Proteome of Streptococcus pneumoniae carriage isolate BHN100 in exponential growth in chemically defined medium (1 to 502 of 1508)

Streptococcus pneumoniae colonizes the human nose and throat. Whole cells of BHN100, a serotype 19F isolate from a carrier, were grown in a glucose-rich chemically defined medium and harvested in exponential phase, two hours after inoculation. Proteins were quantified by label-free data-independent mass spectrometry against a combined protein database of two pneumococcal isolates.

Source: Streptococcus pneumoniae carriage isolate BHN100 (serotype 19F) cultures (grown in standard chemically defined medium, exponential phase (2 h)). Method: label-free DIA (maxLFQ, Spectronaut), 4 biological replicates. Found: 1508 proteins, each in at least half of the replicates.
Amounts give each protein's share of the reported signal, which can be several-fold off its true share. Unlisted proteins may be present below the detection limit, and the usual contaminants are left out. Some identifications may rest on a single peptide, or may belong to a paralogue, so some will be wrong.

rank,gene_or_accession,protein_name,abundance (%)
1,BHN100_01056,50S ribosomal protein L32,4.3
2,BHN100_00408,50S ribosomal protein L7/L12,3
3,BHN100_02047,30S ribosomal protein S16,1.5
4,BHN100_01494,50S ribosomal protein L16,1.2
5,BHN100_01042,hypothetical protein,0.9
6,BHN100_00465,30S ribosomal protein S21,0.9
7,BHN100_01504,30S ribosomal protein S5,0.88
8,BHN100_00773,50S ribosomal protein L20,0.84
9,BHN100_01047,30S Ribosomal protein S1,0.83
10,BHN100_01805,Phosphocarrier protein HPr,0.7
11,BHN100_02033,hypothetical protein,0.67
12,BHN100_01495,50S ribosomal protein L29,0.67
13,BHN100_01134,30S ribosomal protein S2,0.57
14,BHN100_01556,Glyceraldehyde-3-phosphate dehydrogenase,0.55
15,BHN100_00695,Elongation factor Tu,0.52
16,BHN100_02043,UDP-N-acetylglucosamine 2-epimerase,0.52
17,BHN100_00426,hypothetical protein,0.51
18,BHN100_00171,Peptide deformylase,0.5
19,BHN100_01821,DNA-binding protein HU,0.5
20,BHN100_00674,ATP synthase subunit c,0.48
21,BHN100_01506,50S ribosomal protein L15,0.46
22,BHN100_00375,Thiol peroxidase,0.45
23,BHN100_01868,30S ribosomal protein S12,0.41
24,BHN100_00271,50S ribosomal protein L1,0.39
25,BHN100_00599,Membrane lipoprotein TmpC,0.38
26,BHN100_01952,hypothetical protein,0.37
27,BHN100_01511,30S ribosomal protein S13,0.34
28,BHN100_00772,Lactoylglutathione lyase,0.34
29,BHN100_00409,50S ribosomal protein L10,0.33
30,BHN100_01664,Pyruvate oxidase,0.33
31,BHN100_01807,Enolase,0.29
32,BHN100_00875,hypothetical protein,0.29
33,BHN100_00180,30S ribosomal protein S6,0.28
34,BHN100_01043,Pyrrolidone-carboxylate peptidase,0.27
35,BHN100_01866,Elongation factor G,0.25
36,BHN100_01509,Translation initiation factor IF-1,0.24
37,BHN100_01486,30S ribosomal protein S10,0.24
38,BHN100_01339,L-lactate dehydrogenase,0.23
39,BHN100_01195,4-hydroxy-tetrahydrodipicolinate synthase,0.22
40,BHN100_00509,hypothetical protein,0.22
41,BHN100_01489,50S ribosomal protein L23,0.22
42,BHN100_01549,Tyrosine-protein kinase CpsD,0.22
43,BHN100_00212,Fe-S protein maturation auxiliary factor SufT,0.21
44,BHN100_00592,30S ribosomal protein S20,0.2
45,BHN100_01500,Alternate 30S ribosomal protein S14,0.19
46,BHN100_00083,Oligopeptide-binding protein AmiA,0.19
47,BHN100_01665,hypothetical protein,0.19
48,BHN100_00323,hypothetical protein,0.18
49,BHN100_00346,hypothetical protein,0.18
50,BHN100_00270,50S ribosomal protein L11,0.18
51,BHN100_01733,Pyruvate kinase,0.17
52,BHN100_01444,hypothetical protein,0.17
53,BHN100_00815,UDP-glucose 4-epimerase,0.17
54,BHN100_01514,50S ribosomal protein L17,0.17
55,BHN100_01502,50S ribosomal protein L6,0.16
56,BHN100_01650,50S ribosomal protein L21,0.16
57,BHN100_00051,60 kDa chaperonin,0.16
58,BHN100_02088,Ribosome hibernation promotion factor,0.16
59,BHN100_01550,putative capsular polysaccharide biosynthesis protein YwqC,0.16
60,BHN100_01681,"Leucine-, isoleucine-, valine-, threonine-, and alanine-binding protein",0.16
61,BHN100_00512,hypothetical protein,0.16
62,BHN100_02086,50S ribosomal protein L9,0.16
63,BHN100_00656,Phosphoglycerate kinase,0.15
64,BHN100_00065,putative transcriptional regulatory protein YeeN,0.15
65,BHN100_01428,Aquaporin Z 2,0.15
66,BHN100_01490,50S ribosomal protein L2,0.15
67,BHN100_01501,30S ribosomal protein S8,0.15
68,BHN100_01003,putative MFS-type transporter YhjX,0.14
69,BHN100_01163,Initiation-control protein YabA,0.14
70,BHN100_01456,hypothetical protein,0.14
71,BHN100_01503,50S ribosomal protein L18,0.14
72,BHN100_01493,30S ribosomal protein S3,0.14
73,BHN100_01488,50S ribosomal protein L4,0.13
74,BHN100_00973,Fructose-bisphosphate aldolase,0.13
75,BHN100_00052,10 kDa chaperonin,0.13
76,BHN100_00182,30S ribosomal protein S18,0.12
77,BHN100_01393,Hydroxymethylglutaryl-CoA synthase,0.12
78,BHN100_00387,Cell division protein FtsZ,0.12
79,BHN100_00744,5'-methylthioadenosine/S-adenosylhomocysteine nucleosidase,0.12
80,BHN100_01832,GTP-binding protein TypA/BipA,0.12
81,BHN100_00977,putative ABC transporter ATP-binding protein,0.12
82,BHN100_01989,Trigger factor,0.12
83,BHN100_01547,N-acetylglucosaminyldiphosphoundecaprenol N-acetyl-beta-D-mannosaminyltransferase,0.11
84,BHN100_00057,hypothetical protein,0.11
85,BHN100_01426,Thioredoxin,0.11
86,BHN100_00811,Petrobactin-binding protein YclQ,0.11
87,BHN100_00522,50S ribosomal protein L19,0.11
88,BHN100_01121,Inosine-5'-monophosphate dehydrogenase,0.11
89,BHN100_00163,hypothetical protein,0.11
90,BHN100_01804,Glutaredoxin-like protein NrdH,0.11
91,BHN100_01497,50S ribosomal protein L14,0.11
92,BHN100_00754,Foldase protein PrsA,0.11
93,BHN100_00379,"2,3-bisphosphoglycerate-dependent phosphoglycerate mutase",0.11
94,BHN100_00934,Transketolase,0.11
95,BHN100_00601,putative riboflavin import permease protein RfuC,0.11
96,BHN100_01499,50S ribosomal protein L5,0.11
97,BHN100_01873,30S ribosomal protein S4,0.1
98,BHN100_01682,High-affinity branched-chain amino acid transport system permease protein LivH,0.1
99,BHN100_01975,"6-phosphogluconate dehydrogenase, decarboxylating",0.1
100,BHN100_00491,hypothetical protein,0.099
101,BHN100_01744,Oligopeptide-binding protein SarA,0.097
102,BHN100_01487,50S ribosomal protein L3,0.096
103,BHN100_00175,Chromate reductase,0.095
104,BHN100_01293,Aspartate--ammonia ligase,0.094
105,BHN100_01996,Amino-acid carrier protein AlsT,0.093
106,BHN100_01006,hypothetical protein,0.093
107,BHN100_00121,Guanine/hypoxanthine permease PbuO,0.093
108,BHN100_01512,30S ribosomal protein S11,0.093
109,BHN100_00126,PTS system mannose-specific EIID component,0.092
110,BHN100_01515,hypothetical protein,0.091
111,BHN100_00417,hypothetical protein,0.091
112,BHN100_01942,Ktr system potassium uptake protein A,0.091
113,BHN100_00081,Oligopeptide transport system permease protein OppC,0.09
114,BHN100_01709,FeS cluster assembly protein SufB,0.09
115,BHN100_00080,Oligopeptide transport ATP-binding protein OppD,0.089
116,BHN100_01505,50S ribosomal protein L30,0.088
117,BHN100_00355,30S ribosomal protein S15,0.087
118,BHN100_00602,hypothetical protein,0.085
119,BHN100_01130,Energy-coupling factor transporter transmembrane protein EcfT,0.083
120,BHN100_02084,hypothetical protein,0.082
121,BHN100_01708,putative ABC transporter ATP-binding protein,0.082
122,BHN100_00560,Aminopeptidase N,0.082
123,BHN100_01187,Serine hydroxymethyltransferase,0.082
124,BHN100_01517,"2,3-bisphosphoglycerate-dependent phosphoglycerate mutase",0.081
125,BHN100_01273,putative metal-dependent hydrolase YcfH,0.081
126,BHN100_00066,Pneumolysin,0.08
127,BHN100_01806,Phosphoenolpyruvate-protein phosphotransferase,0.08
128,BHN100_02003,hypothetical protein,0.08
129,BHN100_02011,3-hydroxyacyl-[acyl-carrier-protein] dehydratase FabZ,0.079
130,BHN100_00608,50S ribosomal protein L13,0.078
131,BHN100_00181,Single-stranded DNA-binding protein,0.078
132,BHN100_00340,Pyridoxine kinase,0.077
133,BHN100_02039,dTDP-4-dehydrorhamnose reductase,0.077
134,BHN100_00680,ATP synthase subunit beta,0.076
135,BHN100_01002,putative pyridine nucleotide-disulfide oxidoreductase RclA,0.076
136,BHN100_00431,3-dehydroquinate dehydratase,0.074
137,BHN100_01712,hypothetical protein,0.074
138,BHN100_00820,Choline transport ATP-binding protein OpuBA,0.074
139,BHN100_00449,Phosphate import ATP-binding protein PstB 3,0.074
140,BHN100_01044,hypothetical protein,0.074
141,BHN100_00724,Peptide deformylase,0.073
142,BHN100_01474,hypothetical protein,0.073
143,BHN100_00722,Thioredoxin reductase,0.072
144,BHN100_01696,Superoxide dismutase,0.072
145,BHN100_01498,50S ribosomal protein L24,0.071
146,BHN100_01450,hypothetical protein,0.07
147,BHN100_01927,HTH-type transcriptional repressor GamR,0.07
148,BHN100_02040,"dTDP-glucose 4,6-dehydratase",0.07
149,BHN100_01559,hypothetical protein,0.07
150,BHN100_00452,Phosphate-binding protein PstS 1,0.07
151,BHN100_01646,NADP-specific glutamate dehydrogenase,0.069
152,BHN100_02029,Ketol-acid reductoisomerase (NADP(+)),0.069
153,BHN100_01496,30S ribosomal protein S17,0.068
154,BHN100_01792,Galactose-6-phosphate isomerase subunit LacA,0.067
155,BHN100_01170,Uridylate kinase,0.067
156,BHN100_00775,Translation initiation factor IF-3,0.066
157,BHN100_00415,Homoserine dehydrogenase,0.066
158,BHN100_00671,Transcription elongation factor GreA,0.065
159,BHN100_00079,Oligopeptide transport ATP-binding protein OppF,0.065
160,BHN100_01732,ATP-dependent 6-phosphofructokinase,0.065
161,BHN100_00705,Glycine--tRNA ligase alpha subunit,0.064
162,BHN100_00343,hypothetical protein,0.064
163,BHN100_01186,hypothetical protein,0.063
164,BHN100_01041,hypothetical protein,0.063
165,BHN418_01886,Indole-3-glycerol phosphate synthase,0.063
166,BHN100_00073,Aspartate--tRNA ligase,0.063
167,BHN100_02008,3-oxoacyl-[acyl-carrier-protein] reductase FabG,0.063
168,BHN100_01387,hypothetical protein,0.062
169,BHN100_00104,Putative ribose-phosphate pyrophosphokinase 2,0.062
170,BHN100_00801,hypothetical protein,0.062
171,BHN418_00351,hypothetical protein,0.061
172,BHN100_01200,Large-conductance mechanosensitive channel,0.061
173,BHN100_01263,Catabolite control protein A,0.061
174,BHN100_00648,Riboflavin transporter RibU,0.061
175,BHN100_00249,4-hydroxymandelate oxidase,0.061
176,BHN100_00306,hypothetical protein,0.06
177,BHN100_00615,Chaperone protein DnaK,0.06
178,BHN100_01400,Protein phosphatase PhpP,0.06
179,BHN100_00563,Thiol-disulfide oxidoreductase ResA,0.06
180,BHN100_02075,Tyrosine--tRNA ligase,0.059
181,BHN100_01993,hypothetical protein,0.059
182,BHN100_01492,50S ribosomal protein L22,0.059
183,BHN100_02042,Glucose-1-phosphate thymidylyltransferase,0.059
184,BHN100_01367,"Phospho-2-dehydro-3-deoxyheptonate aldolase, Tyr-sensitive",0.059
185,BHN100_01146,Polyamine aminopropyltransferase,0.059
186,BHN100_01454,hypothetical protein,0.059
187,BHN100_00935,hypothetical protein,0.058
188,BHN100_00652,putative DNA-directed RNA polymerase subunit delta,0.058
189,BHN100_01925,Adenylosuccinate lyase,0.058
190,BHN100_01223,Modulator of FtsH protease HflK,0.057
191,BHN100_02041,"putative dTDP-4-dehydrorhamnose 3,5-epimerase",0.057
192,BHN100_00790,hypothetical protein,0.057
193,BHN100_00659,Glutamine synthetase,0.057
194,BHN100_00413,Peptide methionine sulfoxide reductase MsrA/MsrB 1,0.057
195,BHN100_00345,Cytidylate kinase,0.057
196,BHN100_01854,Dihydrolipoyl dehydrogenase,0.056
197,BHN100_00221,hypothetical protein,0.056
198,BHN100_00455,hypothetical protein,0.056
199,BHN100_01772,Signal recognition particle receptor FtsY,0.056
200,BHN100_01678,Uracil phosphoribosyltransferase,0.056
201,BHN100_00687,Arginine-binding extracellular protein ArtP,0.055
202,BHN100_02022,Glutamyl-tRNA(Gln) amidotransferase subunit C,0.055
203,BHN100_00836,Exodeoxyribonuclease,0.055
204,BHN100_01684,Lipopolysaccharide export system ATP-binding protein LptB,0.054
205,BHN100_01416,RNA-binding protein YhbY,0.054
206,BHN100_00678,ATP synthase subunit alpha,0.054
207,BHN100_01923,N5-carboxyaminoimidazole ribonucleotide synthase,0.053
208,BHN100_00821,hypothetical protein,0.053
209,BHN100_00382,Cell division protein DivIVA,0.052
210,BHN100_00263,Beta-Ala-Xaa dipeptidase,0.052
211,BHN100_01879,Thiosulfate sulfurtransferase GlpE,0.052
212,BHN100_01999,Serine--tRNA ligase,0.052
213,BHN100_01413,Streptothricin hydrolase,0.052
214,BHN100_01202,Peptidase T,0.052
215,BHN100_00688,hypothetical protein,0.052
216,BHN100_00689,Phosphoglucomutase,0.052
217,BHN100_01652,50S ribosomal protein L27,0.051
218,BHN100_00712,Pyridoxal 5'-phosphate synthase subunit PdxS,0.051
219,BHN100_00127,Aminopeptidase C,0.051
220,BHN100_01729,Arginine regulator,0.051
221,BHN100_01687,Peptide chain release factor 2,0.051
222,BHN100_00458,Acid sugar phosphatase,0.051
223,BHN100_01867,30S ribosomal protein S7,0.051
224,BHN100_01651,hypothetical protein,0.05
225,BHN100_00187,putative manganese-dependent inorganic pyrophosphatase,0.05
226,BHN100_00262,Putative NAD(P)H nitroreductase,0.05
227,BHN100_00150,DNA protection during starvation protein,0.05
228,BHN100_02019,Elongation factor P,0.049
229,BHN100_00117,GTP cyclohydrolase 1,0.049
230,BHN100_00448,Phosphate import ATP-binding protein PstB 3,0.049
231,BHN100_01324,Arginine repressor,0.049
232,BHN100_01786,Formate--tetrahydrofolate ligase 1,0.049
233,BHN100_00907,Queuine tRNA-ribosyltransferase,0.049
234,BHN100_00348,UDP-glucose 4-epimerase,0.048
235,BHN100_02021,Glutamyl-tRNA(Gln) amidotransferase subunit A,0.048
236,BHN418_01214,hypothetical protein,0.048
237,BHN100_01296,putative protein YlbL,0.048
238,BHN100_01781,putative transcription repressor NiaR,0.047
239,BHN100_00947,hypothetical protein,0.047
240,BHN100_00706,Glycine--tRNA ligase beta subunit,0.047
241,BHN100_00462,hypothetical protein,0.047
242,BHN100_00082,Glutathione transport system permease protein GsiC,0.047
243,BHN100_01072,ATP-dependent zinc metalloprotease FtsH,0.047
244,BHN100_00761,putative protein-export membrane protein SecG,0.047
245,BHN100_01870,hypothetical protein,0.047
246,BHN100_00235,hypothetical protein,0.047
247,BHN100_01269,Glutamate-pyruvate aminotransferase AlaA,0.047
248,BHN100_01448,Methionine import ATP-binding protein MetN,0.046
249,BHN100_00388,Cell division protein FtsA,0.046
250,BHN100_01605,hypothetical protein,0.046
251,BHN100_01972,Cell cycle protein GpsB,0.046
252,BHN100_00528,50S ribosomal protein L31 type B,0.046
253,BHN100_01431,Orotate phosphoribosyltransferase,0.046
254,BHN100_01004,ATP-dependent RNA helicase CshA,0.045
255,BHN100_00161,CdaA regulatory protein CdaR,0.045
256,BHN100_02067,Glycerol-3-phosphate dehydrogenase,0.045
257,BHN100_00686,Glutamine transport ATP-binding protein GlnQ,0.045
258,BHN100_01171,Ribosome-recycling factor,0.044
259,BHN100_01173,hypothetical protein,0.044
260,BHN100_01843,Transcriptional regulator CtsR,0.044
261,BHN100_01133,Secreted 45 kDa protein,0.044
262,BHN100_01969,Penicillin-binding protein 1A,0.044
263,BHN100_00747,Bifunctional protein GlmU,0.043
264,BHN100_01039,Branched-chain-amino-acid aminotransferase,0.043
265,BHN100_01081,Ribosome-binding ATPase YchF,0.042
266,BHN100_01135,Elongation factor Ts,0.042
267,BHN100_00447,Phosphate-specific transport system accessory protein PhoU,0.042
268,BHN100_00160,Cyclic di-AMP synthase CdaA,0.042
269,BHN100_00505,Aspartate carbamoyltransferase,0.042
270,BHN100_01425,hypothetical protein,0.042
271,BHN100_01552,Polyisoprenyl-teichoic acid--peptidoglycan teichoic acid transferase TagU,0.042
272,BHN100_00818,Transcriptional regulator SlyA,0.042
273,BHN100_01314,Mycothiol acetyltransferase,0.042
274,BHN100_00816,Glutamyl aminopeptidase,0.042
275,BHN100_01546,hypothetical protein,0.042
276,BHN100_01693,S-adenosylmethionine synthase,0.041
277,BHN100_01689,Cell division protein FtsX,0.041
278,BHN100_00660,Oligopeptide-binding protein SarA,0.041
279,BHN100_01194,tRNA modification GTPase MnmE,0.04
280,BHN100_01508,Adenylate kinase,0.04
281,BHN100_01739,Glutathione reductase,0.04
282,BHN100_01578,Transcription termination/antitermination protein NusA,0.04
283,BHN100_01941,Ktr system potassium uptake protein B,0.04
284,BHN100_00124,PTS system mannose-specific EIIAB component,0.04
285,BHN100_01287,Diaminopimelate decarboxylase,0.04
286,BHN100_01823,hypothetical protein,0.04
287,BHN100_01057,50S ribosomal protein L33 1,0.04
288,BHN100_01445,L-cystine-binding protein TcyA,0.039
289,BHN100_00805,CBS domain-containing protein YkuL,0.039
290,BHN100_01864,Putative HAD-hydrolase YfnB,0.039
291,BHN100_00858,N-(5'-phosphoribosyl)anthranilate isomerase,0.039
292,BHN100_01104,DNA polymerase III subunit beta,0.039
293,BHN100_00195,Redox-sensing transcriptional repressor Rex,0.039
294,BHN100_02068,UTP--glucose-1-phosphate uridylyltransferase,0.039
295,BHN100_01835,Thiosulfate sulfurtransferase GlpE,0.039
296,BHN100_02077,hypothetical protein,0.039
297,BHN100_01196,Aspartate-semialdehyde dehydrogenase,0.039
298,BHN100_01662,hypothetical protein,0.039
299,BHN100_00803,dITP/XTP pyrophosphatase,0.039
300,BHN100_00172,hypothetical protein,0.038
301,BHN100_01369,Protein translocase subunit SecA,0.038
302,BHN100_01005,GTP-sensing transcriptional pleiotropic repressor CodY,0.038
303,BHN100_01464,Holliday junction ATP-dependent DNA helicase RuvA,0.038
304,BHN100_01397,hypothetical protein,0.038
305,BHN100_00832,hypothetical protein,0.038
306,BHN100_00338,S-ribosylhomocysteine lyase,0.037
307,BHN100_00145,Adenine phosphoribosyltransferase,0.037
308,BHN100_00385,Cell division protein SepF,0.037
309,BHN100_00834,Xanthine phosphoribosyltransferase,0.037
310,BHN100_00877,hypothetical protein,0.037
311,BHN100_01957,N-alpha-acetyltransferase RimI,0.037
312,BHN100_01319,Autolysin,0.037
313,BHN100_02010,Biotin carboxyl carrier protein of acetyl-CoA carboxylase,0.037
314,BHN100_00679,ATP synthase gamma chain,0.037
315,BHN100_01740,Putative efflux system component YknX,0.037
316,BHN100_02001,Aspartokinase 3,0.036
317,BHN100_02027,Acetolactate synthase large subunit,0.036
318,BHN100_01303,DNA-directed RNA polymerase subunit beta,0.036
319,BHN100_00371,Neutral endopeptidase,0.036
320,BHN100_01683,hypothetical protein,0.036
321,BHN100_01711,Iron-sulfur cluster assembly scaffold protein IscU,0.036
322,BHN100_01115,Nucleoid occlusion factor SlmA,0.036
323,BHN100_00711,putative NADH oxidase,0.036
324,BHN100_00254,Ribonuclease J 2,0.036
325,BHN100_01579,hypothetical protein,0.036
326,BHN100_01997,hypothetical protein,0.036
327,BHN100_01736,hypothetical protein,0.035
328,BHN100_00874,hypothetical protein,0.035
329,BHN100_00267,Glutamyl aminopeptidase,0.035
330,BHN100_01286,Pur operon repressor,0.034
331,BHN100_02054,hypothetical protein,0.034
332,BHN100_00812,Petrobactin import ATP-binding protein YclP,0.034
333,BHN100_01119,putative ABC transporter ATP-binding protein YbiT,0.034
334,BHN100_01107,Serine protease Do-like HtrA,0.034
335,BHN100_01815,NADP-dependent glyceraldehyde-3-phosphate dehydrogenase,0.034
336,BHN100_00156,Nucleotide-binding protein YvcJ,0.034
337,BHN100_01073,Hypoxanthine-guanine phosphoribosyltransferase,0.034
338,BHN100_01542,Proline--tRNA ligase,0.034
339,BHN100_02055,hypothetical protein,0.033
340,BHN100_00108,Phosphoglycolate phosphatase,0.033
341,BHN100_02026,putative protein,0.033
342,BHN100_00813,Ferric enterobactin transport system permease protein FepD,0.033
343,BHN100_01837,HTH-type transcriptional regulator HdfR,0.033
344,BHN100_01596,Adenylosuccinate synthetase,0.033
345,BHN100_01048,Dihydroxy-acid dehydratase,0.033
346,BHN100_00530,putative protein YccU,0.033
347,BHN100_01577,Ribosome maturation factor RimP,0.032
348,BHN100_00924,hypothetical protein,0.032
349,BHN100_01675,DegV domain-containing protein,0.032
350,BHN100_00670,Endolytic murein transglycosylase,0.032
351,BHN100_01803,Ribonucleoside-diphosphate reductase subunit alpha 1,0.032
352,BHN100_01688,Cell division ATP-binding protein FtsE,0.032
353,BHN100_00179,Asparagine--tRNA ligase,0.031
354,BHN100_01887,GDP-L-fucose synthase,0.031
355,BHN100_02053,hypothetical protein,0.031
356,BHN100_00843,UDP-4-amino-4-deoxy-L-arabinose--oxoglutarate aminotransferase,0.031
357,BHN100_02032,L-threonine dehydratase biosynthetic IlvA,0.031
358,BHN100_01382,SkfA peptide export ATP-binding protein SkfE,0.031
359,BHN100_00056,Thioredoxin-like protein YtpP,0.031
360,BHN100_01771,Sugar phosphatase YidA,0.031
361,BHN418_01854,hypothetical protein,0.031
362,BHN100_01600,hypothetical protein,0.031
363,BHN100_01544,Glutamine--fructose-6-phosphate aminotransferase [isomerizing],0.03
364,BHN100_00368,D-aminoacyl-tRNA deacylase,0.03
365,BHN100_00723,Putative TrmH family tRNA/rRNA methyltransferase,0.03
366,BHN100_00767,Endoribonuclease YbeY,0.03
367,BHN100_00128,Ribosomal small subunit pseudouridine synthase A,0.03
368,BHN100_00148,Triosephosphate isomerase,0.03
369,BHN100_01376,,0.03
370,BHN100_01304,DNA-directed RNA polymerase subunit beta',0.03
371,BHN100_00106,Septation ring formation regulator EzrA,0.03
372,BHN100_01338,DNA gyrase subunit A,0.03
373,BHN100_00653,CTP synthase,0.03
374,BHN100_01863,hypothetical protein,0.03
375,BHN100_01822,DegV domain-containing protein,0.03
376,BHN100_01963,Valine--tRNA ligase,0.029
377,BHN100_00202,Methionine aminopeptidase 1,0.029
378,BHN100_00745,hypothetical protein,0.029
379,BHN100_00619,hypothetical protein,0.029
380,BHN100_00074,Acyl carrier protein,0.029
381,BHN100_00718,Regulatory protein MgsR,0.029
382,BHN100_00746,ADP-ribose pyrophosphatase,0.029
383,BHN100_01137,33 kDa chaperonin,0.029
384,BHN100_00733,GMP synthase [glutamine-hydrolyzing],0.029
385,BHN100_00575,hypothetical protein,0.028
386,BHN100_01028,Glutamate--tRNA ligase,0.028
387,BHN100_01932,PTS system mannose-specific EIIAB component,0.028
388,BHN100_00430,Shikimate dehydrogenase (NADP(+)),0.028
389,BHN100_01327,Exodeoxyribonuclease 7 small subunit,0.028
390,BHN100_01849,Ribosome biogenesis GTPase A,0.028
391,BHN100_01316,Putative competence-damage inducible protein,0.028
392,BHN100_00707,hypothetical protein,0.028
393,BHN100_00299,hypothetical protein,0.028
394,BHN100_02048,hypothetical protein,0.028
395,BHN100_01513,DNA-directed RNA polymerase subunit alpha,0.028
396,BHN100_01435,UDP-N-acetylmuramoylalanine--D-glutamate ligase,0.028
397,BHN100_00436,Alanine--tRNA ligase,0.028
398,BHN100_00428,Chorismate synthase,0.028
399,BHN100_02072,"2,3,4,5-tetrahydropyridine-2,6-dicarboxylate N-acetyltransferase",0.027
400,BHN100_00274,Vitamin B12 import ATP-binding protein BtuD,0.027
401,BHN100_00266,Branched-chain amino acid transport system 2 carrier protein,0.027
402,BHN100_00541,tRNA-specific adenosine deaminase,0.027
403,BHN100_01602,hypothetical protein,0.027
404,BHN100_00444,Alpha-acetolactate decarboxylase,0.027
405,BHN100_01164,Ribosomal RNA small subunit methyltransferase I,0.027
406,BHN100_01325,Hemolysin A,0.027
407,BHN100_00597,Deoxyribose-phosphate aldolase,0.027
408,BHN100_00607,30S ribosomal protein S9,0.027
409,BHN100_02002,Trans-2-decenoyl-[acyl-carrier-protein] isomerase,0.027
410,BHN100_01315,Biofilm regulatory protein A,0.027
411,BHN100_00170,Disulfide-bond oxidoreductase YghU,0.027
412,BHN100_01746,Maltose/maltodextrin-binding protein,0.027
413,BHN100_00763,Dephospho-CoA kinase,0.027
414,BHN100_01856,2-oxoisovalerate dehydrogenase subunit beta,0.027
415,BHN100_00213,RNA polymerase sigma factor SigA,0.027
416,BHN100_00557,hypothetical protein,0.027
417,BHN100_00055,hypothetical protein,0.026
418,BHN100_01718,Tagatose-6-phosphate kinase,0.026
419,BHN100_01292,Inner membrane protein YbhL,0.026
420,BHN100_01516,hypothetical protein,0.026
421,BHN100_01948,tRNA-specific 2-thiouridylase MnmA,0.026
422,BHN100_01680,hypothetical protein,0.026
423,BHN100_01773,Glucose-6-phosphate 1-dehydrogenase,0.026
424,BHN100_01151,Sugar phosphatase YidA,0.026
425,BHN100_00506,Bifunctional protein PyrR,0.026
426,BHN100_00985,Polyribonucleotide nucleotidyltransferase,0.026
427,BHN100_00337,hypothetical protein,0.026
428,BHN100_01105,Chromosomal replication initiator protein DnaA,0.026
429,BHN100_01813,Glucose-1-phosphate adenylyltransferase,0.026
430,BHN100_01533,Leucine--tRNA ligase,0.026
431,BHN100_00077,Putative N-acetyl-LL-diaminopimelate aminotransferase,0.025
432,BHN100_00216,hypothetical protein,0.025
433,BHN100_00497,hypothetical protein,0.025
434,BHN100_00991,Phenylalanine--tRNA ligase beta subunit,0.025
435,BHN100_00442,UDP-N-acetylenolpyruvoylglucosamine reductase,0.025
436,BHN100_00446,Glutamine-binding periplasmic protein,0.025
437,BHN100_00583,Ribose-5-phosphate isomerase A,0.025
438,BHN100_00495,UTP--glucose-1-phosphate uridylyltransferase,0.025
439,BHN100_00183,Putative bifunctional phosphatase/peptidyl-prolyl cis-trans isomerase,0.024
440,BHN100_01951,Ribonuclease J 1,0.024
441,BHN418_01744,putative HTH-type transcriptional regulator YbbH,0.024
442,BHN100_01131,Cell shape-determining protein MreC,0.024
443,BHN100_01685,High-affinity branched-chain amino acid transport ATP-binding protein LivF,0.024
444,BHN100_00457,hypothetical protein,0.024
445,BHN100_01198,Queuosine precursor transporter QueT,0.024
446,BHN100_01802,Ribonucleoside-diphosphate reductase 2 subunit beta,0.024
447,BHN100_00600,Galactose/methyl galactoside import ATP-binding protein MglA,0.024
448,BHN100_01126,Cytoskeleton protein RodZ,0.024
449,BHN100_01751,Arginine--tRNA ligase,0.024
450,BHN100_01808,hypothetical protein,0.024
451,BHN100_01406,Ribonuclease Y,0.024
452,BHN100_00312,hypothetical protein,0.024
453,BHN100_01705,Free methionine-R-sulfoxide reductase,0.024
454,BHN100_00542,hypothetical protein,0.024
455,BHN100_01368,"Phospho-2-dehydro-3-deoxyheptonate aldolase, Phe-sensitive",0.023
456,BHN100_00519,Putative phosphatase,0.023
457,BHN100_00703,Glyoxal reductase,0.023
458,BHN100_00153,ATP-dependent Clp protease ATP-binding subunit ClpX,0.023
459,BHN100_01694,putative dihydroorotate dehydrogenase A (fumarate),0.023
460,BHN100_02076,putative manganese/zinc-exporting P-type ATPase,0.023
461,BHN100_00109,Protein/nucleic acid deglycase 3,0.023
462,BHN100_02018,hypothetical protein,0.023
463,BHN100_01059,Lysine--tRNA ligase,0.023
464,BHN100_01669,putative mannose-6-phosphate isomerase GmuF,0.023
465,BHN100_01478,hypothetical protein,0.023
466,BHN100_01648,Nucleoid-associated protein,0.023
467,BHN100_00231,Methionine--tRNA ligase,0.023
468,BHN100_02009,3-oxoacyl-[acyl-carrier-protein] synthase 2,0.023
469,BHN100_01031,putative ABC transporter ATP-binding protein,0.022
470,BHN100_01283,Thiamine pyrophosphokinase,0.022
471,BHN100_00069,hypothetical protein,0.022
472,BHN100_00154,putative GTP-binding protein EngB,0.022
473,BHN100_01471,Aminopeptidase YpdF,0.022
474,BHN100_00993,Phenylalanine--tRNA ligase alpha subunit,0.022
475,BHN100_01321,Elongation factor 4,0.022
476,BHN100_01184,hypothetical protein,0.022
477,BHN100_00515,Signal recognition particle protein,0.022
478,BHN100_00177,Aspartate aminotransferase,0.022
479,BHN100_00617,Chaperone protein DnaJ,0.022
480,BHN100_00217,hypothetical protein,0.022
481,BHN100_01322,"Bis(5'-nucleosyl)-tetraphosphatase, symmetrical",0.022
482,BHN100_01470,UvrABC system protein A,0.022
483,BHN100_01575,hypothetical protein,0.022
484,BHN100_01064,Beta-glucoside kinase,0.022
485,BHN100_02051,Ribosome maturation factor RimM,0.022
486,BHN100_01399,Serine/threonine-protein kinase StkP,0.022
487,BHN100_01298,UDP-N-acetylglucosamine 1-carboxyvinyltransferase 1,0.022
488,BHN100_02092,Cysteine synthase,0.022
489,BHN100_00472,Nicotinate phosphoribosyltransferase pncB2,0.021
490,BHN100_01402,Methionyl-tRNA formyltransferase,0.021
491,BHN100_01405,Guanylate kinase,0.021
492,BHN100_00193,Immunoglobulin A1 protease,0.021
493,BHN100_00508,hypothetical protein,0.021
494,BHN100_00921,Acetate kinase,0.021
495,BHN100_00133,hypothetical protein,0.021
496,BHN100_00450,Phosphate transport system permease protein PstA 2,0.021
497,BHN100_01697,hypothetical protein,0.021
498,BHN100_01469,hypothetical protein,0.021
499,BHN100_02006,Nitronate monooxygenase,0.021
500,BHN100_00584,Phosphopentomutase,0.021
501,BHN100_00310,Ribonuclease Z,0.021
502,BHN100_01922,N5-carboxyaminoimidazole ribonucleotide mutase,0.021

Acyl carrier protein alone accounts for about 40% of the signal, followed by a long run of ribosomal proteins. Glycolytic enzymes such as glyceraldehyde-3-phosphate dehydrogenase and enolase, the sugar-uptake phosphocarrier HPr, elongation factor Tu and pyruvate oxidase sit alongside them, as expected for a fast-growing fermentative streptococcus. The capsule regulator CpsD is also among the more abundant proteins.